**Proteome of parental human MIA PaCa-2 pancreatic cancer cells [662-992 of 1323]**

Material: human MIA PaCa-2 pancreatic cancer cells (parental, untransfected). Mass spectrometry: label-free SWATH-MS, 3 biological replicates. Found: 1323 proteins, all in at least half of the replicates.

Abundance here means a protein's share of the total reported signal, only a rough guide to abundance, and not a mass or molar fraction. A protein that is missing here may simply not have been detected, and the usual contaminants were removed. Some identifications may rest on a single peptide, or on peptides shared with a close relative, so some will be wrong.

| gene name | protein | amount (ppm) |
| --- | --- | --- |
| TXNDC5 | Thioredoxin domain-containing protein 5 | 130 |
| ATAD3A | ATPase family AAA domain-containing protein 3A | 130 |
| IPO5 | Importin-5 | 130 |
| EWSR1 | RNA-binding protein EWS | 130 |
| PFDN2 | Prefoldin subunit 2 | 130 |
| SNRPG | Small nuclear ribonucleoprotein G | 130 |
| PCMT1 | Protein-L-isoaspartate(D-aspartate) O-methyltransferase | 130 |
| RPS15A | Small ribosomal subunit protein uS8 | 130 |
| PUF60 | Poly(U)-binding-splicing factor PUF60 | 130 |
| NANS | N-acetylneuraminate-9-phosphate synthase | 130 |
| ARL3 | ADP-ribosylation factor-like protein 3 | 130 |
| ANXA11 | Annexin A11 | 130 |
| TTLL12 | Tubulin--tyrosine ligase-like protein 12 | 130 |
| CDC37 | Hsp90 co-chaperone Cdc37 | 130 |
| ACTR2 | Actin-related protein 2 | 130 |
| TXNDC17 | Thioredoxin domain-containing protein 17 | 130 |
| PPA2 | Inorganic pyrophosphatase 2, mitochondrial | 130 |
| RAP1A | Ras-related protein Rap-1A | 130 |
| NT5E | 5'-nucleotidase | 130 |
| THOC2 | THO complex subunit 2 | 130 |
| PCBP3 | Poly(rC)-binding protein 3 | 130 |
| PGRMC1 | Membrane-associated progesterone receptor component 1 | 130 |
| ANP32E | Acidic leucine-rich nuclear phosphoprotein 32 family member E | 120 |
| SRI | Sorcin | 120 |
| RPS26 | Small ribosomal subunit protein eS26 | 120 |
| ERO1A | ERO1-like protein alpha | 120 |
| LAP3 | Cytosol aminopeptidase | 120 |
| DDX1 | ATP-dependent RNA helicase DDX1 | 120 |
| RCC2 | Protein RCC2 | 120 |
| SLIRP | SRA stem-loop-interacting RNA-binding protein, mitochondrial | 120 |
| AP2A2 | AP-2 complex subunit alpha-2 | 120 |
| ATP6V1A | V-type proton ATPase catalytic subunit A | 120 |
| ABRACL | Costars family protein ABRACL | 120 |
| TUBA1A | Tubulin alpha-1A chain | 120 |
| KPNA2 | Importin subunit alpha-1 | 120 |
| DDX6 | Probable ATP-dependent RNA helicase DDX6 | 120 |
| RAB27B | Ras-related protein Rab-27B | 120 |
| EIF3M | Eukaryotic translation initiation factor 3 subunit M | 120 |
| SGSH | N-sulphoglucosamine sulphohydrolase | 110 |
| CCAR2 | Cell cycle and apoptosis regulator protein 2 | 110 |
| BTF3 | Transcription factor BTF3 | 110 |
| TARDBP | TAR DNA-binding protein 43 | 110 |
| CARS1 | Cysteine--tRNA ligase, cytoplasmic | 110 |
| PPP2CA | Serine/threonine-protein phosphatase 2A catalytic subunit alpha isoform | 110 |
| PSMD14 | 26S proteasome non-ATPase regulatory subunit 14 | 110 |
| TXNL1 | Thioredoxin-like protein 1 | 110 |
| ZMPSTE24 | CAAX prenyl protease 1 homolog | 110 |
| ANXA4 | Annexin A4 | 110 |
| CAPRIN1 | Caprin-1 | 110 |
| GLOD4 | Glyoxalase domain-containing protein 4 | 110 |
| RNPEP | Aminopeptidase B | 110 |
| TXN2 | Thioredoxin, mitochondrial | 110 |
| RTCB | RNA-splicing ligase RtcB homolog | 110 |
| HCCS | Holocytochrome c-type synthase | 110 |
| ARHGEF2 | Rho guanine nucleotide exchange factor 2 | 110 |
| ASNS | Asparagine synthetase [glutamine-hydrolyzing] | 110 |
| VARS1 | Valine--tRNA ligase | 110 |
| ATP6V1E1 | V-type proton ATPase subunit E 1 | 110 |
| MPDU1 | Mannose-P-dolichol utilization defect 1 protein | 110 |
| TSN | Translin | 110 |
| GLB1 | Beta-galactosidase | 110 |
| RO60 | RNA-binding protein RO60 | 110 |
| BSG | Basigin | 110 |
| SQOR | Sulfide:quinone oxidoreductase, mitochondrial | 110 |
| PSMC4 | 26S proteasome regulatory subunit 6B | 110 |
| SF3A1 | Splicing factor 3A subunit 1 | 110 |
| GRPEL1 | GrpE protein homolog 1, mitochondrial | 110 |
| PPM1G | Protein phosphatase 1G | 110 |
| PSMD7 | 26S proteasome non-ATPase regulatory subunit 7 | 100 |
| SUPT16H | FACT complex subunit SPT16 | 100 |
| ALDH5A1 | Succinate-semialdehyde dehydrogenase, mitochondrial | 100 |
| MCCC2 | Methylcrotonoyl-CoA carboxylase beta chain, mitochondrial | 100 |
| NCSTN | Nicastrin | 100 |
| ALDH9A1 | 4-trimethylaminobutyraldehyde dehydrogenase | 100 |
| PDAP1 | 28 kDa heat- and acid-stable phosphoprotein | 100 |
| EIF3G | Eukaryotic translation initiation factor 3 subunit G | 100 |
| IDH3A | Isocitrate dehydrogenase [NAD] subunit alpha, mitochondrial | 100 |
| PCYT1A | Choline-phosphate cytidylyltransferase A | 100 |
| TMED10 | Transmembrane emp24 domain-containing protein 10 | 100 |
| CISD2 | CDGSH iron-sulfur domain-containing protein 2 | 100 |
| ERMP1 | Endoplasmic reticulum metallopeptidase 1 | 100 |
| MTPN | Myotrophin | 99 |
| ARHGAP1 | Rho GTPase-activating protein 1 | 98 |
| DCTPP1 | dCTP pyrophosphatase 1 | 98 |
| NTMT1 | N-terminal Xaa-Pro-Lys N-methyltransferase 1 | 97 |
| TXNDC12 | Thioredoxin domain-containing protein 12 | 97 |
| RAB9A | Ras-related protein Rab-9A | 96 |
| PFDN6 | Prefoldin subunit 6 | 96 |
| IFITM3 | Interferon-induced transmembrane protein 3 | 96 |
| RPS23 | Small ribosomal subunit protein uS12 | 96 |
| AHSA1 | Activator of 90 kDa heat shock protein ATPase homolog 1 | 96 |
| EIF2AK2 | Interferon-induced, double-stranded RNA-activated protein kinase | 95 |
| NLN | Neurolysin, mitochondrial | 95 |
| MOGS | Mannosyl-oligosaccharide glucosidase | 94 |
| PDHB | Pyruvate dehydrogenase E1 component subunit beta, mitochondrial | 94 |
| WDR77 | Methylosome protein WDR77 | 93 |
| TMED9 | Transmembrane emp24 domain-containing protein 9 | 93 |
| EIF3L | Eukaryotic translation initiation factor 3 subunit L | 93 |
| GNPDA1 | Glucosamine-6-phosphate deaminase 1 | 92 |
| CRAT | Carnitine O-acetyltransferase | 92 |
| SRSF9 | Serine/arginine-rich splicing factor 9 | 92 |
| HSD17B12 | Very-long-chain 3-oxoacyl-CoA reductase | 92 |
| DNAJA2 | DnaJ homolog subfamily A member 2 | 92 |
| XPOT | Exportin-T | 91 |
| CBS | Cystathionine beta-synthase | 91 |
| NUCB2 | Nucleobindin-2 | 90 |
| H3-3A | Histone H3.3 | 90 |
| TMX1 | Thioredoxin-related transmembrane protein 1 | 88 |
| PDXK | Pyridoxal kinase | 88 |
| SEC11A | Signal peptidase complex catalytic subunit SEC11A | 87 |
| CAST | Calpastatin | 87 |
| LETM1 | Mitochondrial proton/calcium exchanger protein | 87 |
| SRSF5 | Serine/arginine-rich splicing factor 5 | 87 |
| RPL21 | Large ribosomal subunit protein eL21 | 87 |
| ACAD9 | Complex I assembly factor ACAD9, mitochondrial | 86 |
| MTHFD2 | Bifunctional methylenetetrahydrofolate dehydrogenase/cyclohydrolase, mitochondrial | 86 |
| LRRC47 | Leucine-rich repeat-containing protein 47 | 85 |
| SRP54 | Signal recognition particle subunit SRP54 | 85 |
| ACOT13 | Acyl-coenzyme A thioesterase 13 | 85 |
| RCC1 | Regulator of chromosome condensation | 85 |
| SDHB | Succinate dehydrogenase [ubiquinone] iron-sulfur subunit, mitochondrial | 84 |
| TFG | Protein TFG | 84 |
| ENSA | Alpha-endosulfine | 83 |
| PCNA | Proliferating cell nuclear antigen | 83 |
| SNX6 | Sorting nexin-6 | 83 |
| H1-0 | Histone H1.0 | 83 |
| PSMG1 | Proteasome assembly chaperone 1 | 82 |
| EIF4E | Eukaryotic translation initiation factor 4E | 82 |
| EIF3F | Eukaryotic translation initiation factor 3 subunit F | 82 |
| MAT2B | Methionine adenosyltransferase 2 subunit beta | 81 |
| NDUFS1 | NADH-ubiquinone oxidoreductase 75 kDa subunit, mitochondrial | 81 |
| MAPRE1 | Microtubule-associated protein RP/EB family member 1 | 81 |
| SLC25A4 | ADP/ATP translocase 1 | 81 |
| RALY | RNA-binding protein Raly | 81 |
| ABHD14B | Putative protein-lysine deacylase ABHD14B | 81 |
| SRRT | Serrate RNA effector molecule homolog | 80 |
| CAPZA2 | F-actin-capping protein subunit alpha-2 | 80 |
| SUCLG1 | Succinate--CoA ligase [ADP/GDP-forming] subunit alpha, mitochondrial | 80 |
| HMGB2 | High mobility group protein B2 | 80 |
| ZYX | Zyxin | 80 |
| SSR1 | Translocon-associated protein subunit alpha | 80 |
| SERPINB8 | Serpin B8 | 79 |
| PSMB5 | Proteasome subunit beta type-5 | 79 |
| GLS | Glutaminase kidney isoform, mitochondrial | 79 |
| CBX1 | Chromobox protein homolog 1 | 78 |
| NDUFA8 | NADH dehydrogenase [ubiquinone] 1 alpha subcomplex subunit 8 | 78 |
| IARS1 | Isoleucine--tRNA ligase, cytoplasmic | 78 |
| HEBP1 | Heme-binding protein 1 | 78 |
| EIF3D | Eukaryotic translation initiation factor 3 subunit D | 78 |
| GNG12 | Guanine nucleotide-binding protein G(I)/G(S)/G(O) subunit gamma-12 | 77 |
| ACP1 | Low molecular weight phosphotyrosine protein phosphatase | 77 |
| PTPA | Serine/threonine-protein phosphatase 2A activator | 77 |
| HPCAL1 | Hippocalcin-like protein 1 | 77 |
| RETSAT | All-trans-retinol 13,14-reductase | 77 |
| DIABLO | Diablo IAP-binding mitochondrial protein | 77 |
| NDUFA9 | NADH dehydrogenase [ubiquinone] 1 alpha subcomplex subunit 9, mitochondrial | 76 |
| FAHD1 | Oxaloacetate tautomerase FAHD1, mitochondrial | 76 |
| DNPH1 | 5-hydroxymethyl-dUMP N-hydrolase | 76 |
| FEN1 | Flap endonuclease 1 | 76 |
| ESD | S-formylglutathione hydrolase | 76 |
| PSMD4 | 26S proteasome non-ATPase regulatory subunit 4 | 75 |
| MCM5 | DNA replication licensing factor MCM5 | 75 |
| TOMM70 | Mitochondrial import receptor subunit TOM70 | 75 |
| TMED5 | Transmembrane emp24 domain-containing protein 5 | 75 |
| SEC24C | Protein transport protein Sec24C | 75 |
| AIMP1 | Aminoacyl tRNA synthase complex-interacting multifunctional protein 1 | 75 |
| TRA2B | Transformer-2 protein homolog beta | 74 |
| HLA-A | HLA class I histocompatibility antigen, A alpha chain | 74 |
| TCOF1 | Treacle protein | 74 |
| EFHD2 | EF-hand domain-containing protein D2 | 74 |
| TPM2 | Tropomyosin beta chain | 74 |
| FTL | Ferritin light chain | 74 |
| POR | NADPH--cytochrome P450 reductase | 73 |
| HNRNPUL2 | Heterogeneous nuclear ribonucleoprotein U-like protein 2 | 73 |
| TMPO | Lamina-associated polypeptide 2, isoforms beta/gamma | 72 |
| PAFAH1B3 | Platelet-activating factor acetylhydrolase IB subunit alpha1 | 72 |
| PES1 | Pescadillo homolog | 72 |
| MCM4 | DNA replication licensing factor MCM4 | 72 |
| HSDL2 | Hydroxysteroid dehydrogenase-like protein 2 | 72 |
| ECH1 | Delta(3,5)-Delta(2,4)-dienoyl-CoA isomerase, mitochondrial | 71 |
| PRPS2 | Ribose-phosphate pyrophosphokinase 2 | 70 |
| BOLA2 | BolA-like protein 2 | 70 |
| ARCN1 | Coatomer subunit delta | 70 |
| HDHD5 | Haloacid dehalogenase-like hydrolase domain-containing 5 | 69 |
| XPO5 | Exportin-5 | 69 |
| EIF1AX | Eukaryotic translation initiation factor 1A, X-chromosomal | 68 |
| ADH5 | Alcohol dehydrogenase class-3 | 68 |
| ACTR1A | Alpha-centractin | 68 |
| STT3A | Dolichyl-diphosphooligosaccharide--protein glycosyltransferase subunit STT3A | 67 |
| SAMM50 | Sorting and assembly machinery component 50 homolog | 67 |
| UTP15 | U3 small nucleolar RNA-associated protein 15 homolog | 66 |
| DKC1 | H/ACA ribonucleoprotein complex subunit DKC1 | 66 |
| GNS | N-acetylglucosamine-6-sulfatase | 66 |
| PDCD5 | Programmed cell death protein 5 | 66 |
| COPE | Coatomer subunit epsilon | 65 |
| PPP2R2A | Serine/threonine-protein phosphatase 2A 55 kDa regulatory subunit B alpha isoform | 65 |
| VAT1 | Synaptic vesicle membrane protein VAT-1 homolog | 65 |
| DNAJA1 | DnaJ homolog subfamily A member 1 | 65 |
| NUP93 | Nuclear pore complex protein Nup93 | 65 |
| NDUFS8 | NADH dehydrogenase [ubiquinone] iron-sulfur protein 8, mitochondrial | 65 |
| PSMB7 | Proteasome subunit beta type-7 | 65 |
| PFDN1 | Prefoldin subunit 1 | 65 |
| SEPTIN9 | Septin-9 | 64 |
| SART3 | Spliceosome associated factor 3, U4/U6 recycling protein | 64 |
| GTF2I | General transcription factor II-I | 64 |
| PDLIM7 | PDZ and LIM domain protein 7 | 64 |
| SRSF10 | Serine/arginine-rich splicing factor 10 | 64 |
| PTGES2 | Prostaglandin E synthase 2 | 64 |
| NOP58 | Nucleolar protein 58 | 64 |
| GMFB | Glia maturation factor beta | 64 |
| GFM1 | Elongation factor G, mitochondrial | 64 |
| EIF4A3 | Eukaryotic initiation factor 4A-III | 64 |
| COPA | Coatomer subunit alpha | 64 |
| GBE1 | 1,4-alpha-glucan-branching enzyme | 64 |
| PDCD6IP | Programmed cell death 6-interacting protein | 63 |
| RPS24 | Small ribosomal subunit protein eS24 | 63 |
| DENR | Density-regulated protein | 62 |
| UBE2D2 | Ubiquitin-conjugating enzyme E2 D2 | 62 |
| SLC25A1 | Tricarboxylate transport protein, mitochondrial | 61 |
| CTSZ | Cathepsin Z | 61 |
| SSR4 | Translocon-associated protein subunit delta | 61 |
| DNAJC19 | Mitochondrial import inner membrane translocase subunit TIM14 | 61 |
| EIF5 | Eukaryotic translation initiation factor 5 | 61 |
| PSMB4 | Proteasome subunit beta type-4 | 61 |
| NDUFV1 | NADH dehydrogenase [ubiquinone] flavoprotein 1, mitochondrial | 61 |
| RPL38 | Large ribosomal subunit protein eL38 | 60 |
| AP1G1 | AP-1 complex subunit gamma-1 | 60 |
| SNX3 | Sorting nexin-3 | 60 |
| DHRS7 | Dehydrogenase/reductase SDR family member 7 | 60 |
| DR1 | Protein Dr1 | 59 |
| NDUFA13 | NADH dehydrogenase [ubiquinone] 1 alpha subcomplex subunit 13 | 59 |
| S100A13 | Protein S100-A13 | 59 |
| MRPL40 | Large ribosomal subunit protein mL40 | 59 |
| IPO4 | Importin-4 | 59 |
| MRE11 | Double-strand break repair protein MRE11 | 59 |
| CKAP5 | Cytoskeleton-associated protein 5 | 59 |
| CRK | Adapter molecule crk | 58 |
| CLTA | Clathrin light chain A | 58 |
| GNAI2 | Guanine nucleotide-binding protein G(i) subunit alpha-2 | 57 |
| FIS1 | Mitochondrial fission 1 protein | 57 |
| MSH2 | DNA mismatch repair protein Msh2 | 57 |
| DUT | Deoxyuridine 5'-triphosphate nucleotidohydrolase, mitochondrial | 57 |
| EPHA2 | Ephrin type-A receptor 2 | 57 |
| NUP155 | Nuclear pore complex protein Nup155 | 56 |
| GSTM3 | Glutathione S-transferase Mu 3 | 56 |
| ADAR | Double-stranded RNA-specific adenosine deaminase | 56 |
| NMT1 | Glycylpeptide N-tetradecanoyltransferase 1 | 56 |
| FXR1 | RNA-binding protein FXR1 | 56 |
| PEA15 | Astrocytic phosphoprotein PEA-15 | 56 |
| TIMM50 | Mitochondrial import inner membrane translocase subunit TIM50 | 55 |
| UMPS | Uridine 5'-monophosphate synthase | 55 |
| USO1 | General vesicular transport factor p115 | 55 |
| SEPTIN7 | Septin-7 | 55 |
| RPL32 | Large ribosomal subunit protein eL32 | 55 |
| LUC7L3 | Luc7-like protein 3 | 55 |
| ALDH6A1 | Methylmalonate-semialdehyde/malonate-semialdehyde dehydrogenase [acylating], mitochondrial | 54 |
| CHP1 | Calcineurin B homologous protein 1 | 54 |
| TEX10 | Testis-expressed protein 10 | 54 |
| NDUFS2 | NADH dehydrogenase [ubiquinone] iron-sulfur protein 2, mitochondrial | 54 |
| SRP68 | Signal recognition particle subunit SRP68 | 53 |
| ATP5PF | ATP synthase peripheral stalk subunit F6, mitochondrial | 53 |
| CFL2 | Cofilin-2 | 53 |
| UAP1 | UDP-N-acetylhexosamine pyrophosphorylase | 53 |
| SLC16A1 | Monocarboxylate transporter 1 | 52 |
| RBM25 | RNA-binding protein 25 | 52 |
| TOR1AIP1 | Torsin-1A-interacting protein 1 | 52 |
| PPP1R7 | Protein phosphatase 1 regulatory subunit 7 | 52 |
| PYCR2 | Pyrroline-5-carboxylate reductase 2 | 52 |
| TCEA1 | Transcription elongation factor A protein 1 | 52 |
| PRXL2A | Peroxiredoxin-like 2A | 52 |
| KPNA4 | Importin subunit alpha-3 | 51 |
| DCTN1 | Dynactin subunit 1 | 51 |
| AK4 | Adenylate kinase 4, mitochondrial | 51 |
| MRPL37 | Large ribosomal subunit protein mL37 | 51 |
| COQ9 | Ubiquinone biosynthesis protein COQ9, mitochondrial | 51 |
| NHP2 | H/ACA ribonucleoprotein complex subunit 2 | 51 |
| TWF2 | Twinfilin-2 | 51 |
| UQCR10 | Cytochrome b-c1 complex subunit 9 | 50 |
| CPSF6 | Cleavage and polyadenylation specificity factor subunit 6 | 50 |
| PSMD6 | 26S proteasome non-ATPase regulatory subunit 6 | 50 |
| MRPL39 | Large ribosomal subunit protein mL39 | 50 |
| SERPINB6 | Serpin B6 | 50 |
| PGM1 | Phosphoglucomutase-1 | 49 |
| NPM3 | Nucleoplasmin-3 | 49 |
| IPO9 | Importin-9 | 48 |
| CPT2 | Carnitine O-palmitoyltransferase 2, mitochondrial | 48 |
| SUGT1 | Protein SGT1 homolog | 48 |
| ATP5F1D | ATP synthase F(1) complex subunit delta, mitochondrial | 48 |
| UQCRH | Cytochrome b-c1 complex subunit 6, mitochondrial | 48 |
| OTUB1 | Ubiquitin thioesterase OTUB1 | 47 |
| GSN | Gelsolin | 47 |
| ISG15 | Ubiquitin-like protein ISG15 | 47 |
| WDR36 | WD repeat-containing protein 36 | 47 |
| SLC38A2 | Sodium-coupled neutral amino acid symporter 2 | 47 |
| PPIF | Peptidyl-prolyl cis-trans isomerase F, mitochondrial | 47 |
| MAIP1 | m-AAA protease-interacting protein 1, mitochondrial | 47 |
| GRN | Progranulin | 46 |
| KIF5B | Kinesin-1 heavy chain | 46 |
| NUDC | Nuclear migration protein nudC | 46 |
| DAZAP1 | DAZ-associated protein 1 | 45 |
| PSMD12 | 26S proteasome non-ATPase regulatory subunit 12 | 45 |
| EDF1 | Endothelial differentiation-related factor 1 | 45 |
| FLII | Protein flightless-1 homolog | 45 |
| BUD31 | Protein BUD31 homolog | 44 |
| DNM2 | Dynamin-2 | 44 |
| ERAP1 | Endoplasmic reticulum aminopeptidase 1 | 44 |
| RANGAP1 | Ran GTPase-activating protein 1 | 44 |
| BCKDHB | 2-oxoisovalerate dehydrogenase subunit beta, mitochondrial | 44 |
| MRPS34 | Small ribosomal subunit protein mS34 | 44 |
| NCBP1 | Nuclear cap-binding protein subunit 1 | 43 |
| HEXA | Beta-hexosaminidase subunit alpha | 43 |
| ADK | Adenosine kinase | 43 |
| SLC7A5 | Large neutral amino acids transporter small subunit 1 | 43 |
| PDHA1 | Pyruvate dehydrogenase E1 component subunit alpha, somatic form, mitochondrial | 43 |
| CDK5 | Cyclin-dependent kinase 5 | 43 |
| TST | Thiosulfate sulfurtransferase | 43 |
| PICALM | Phosphatidylinositol-binding clathrin assembly protein | 43 |
| SRRM1 | Serine/arginine repetitive matrix protein 1 | 43 |
| SLC25A13 | Electrogenic aspartate/glutamate antiporter SLC25A13, mitochondrial | 42 |
| DDX47 | Probable ATP-dependent RNA helicase DDX47 | 42 |
| PDCD11 | Protein RRP5 homolog | 42 |
| EIF2B1 | Translation initiation factor eIF2B subunit alpha | 42 |
| MPST | 3-mercaptopyruvate sulfurtransferase | 42 |
| CPOX | Oxygen-dependent coproporphyrinogen-III oxidase, mitochondrial | 42 |
| P4HA1 | Prolyl 4-hydroxylase subunit alpha-1 | 42 |
| MYDGF | Myeloid-derived growth factor | 41 |
| CMPK1 | UMP-CMP kinase | 41 |
| DNAJB11 | DnaJ homolog subfamily B member 11 | 41 |
| GNB2 | Guanine nucleotide-binding protein G(I)/G(S)/G(T) subunit beta-2 | 41 |
| RPA3 | Replication protein A 14 kDa subunit | 41 |
| P3H1 | Prolyl 3-hydroxylase 1 | 41 |